ras GTPase-activating protein nGAP isoform X1 (Rasal2), Cavia porcellus

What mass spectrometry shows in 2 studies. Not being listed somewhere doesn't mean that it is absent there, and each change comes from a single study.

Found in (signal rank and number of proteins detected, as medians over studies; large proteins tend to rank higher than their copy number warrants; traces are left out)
retina; rank 3500 of 6600 (1 study)

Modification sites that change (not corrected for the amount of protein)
S1012 phosphorylation (XP_013013411.1): left ventricle free wall of guinea pig hearts | aortic constriction plus isoproterenol heart failure vs sham control | 1.3× higher (n=4)
S1012 phosphorylation (XP_013013411.1): left ventricle free wall of guinea pig hearts | SB p38 inhibitor treatment vs no inhibitor, both in aortic constriction plus isoproterenol heart failure | 1.4× lower (n=4)
S986 phosphorylation (XP_013013411.1): left ventricle free wall of guinea pig hearts | aortic constriction plus isoproterenol heart failure vs sham control | 1.4× higher (n=4)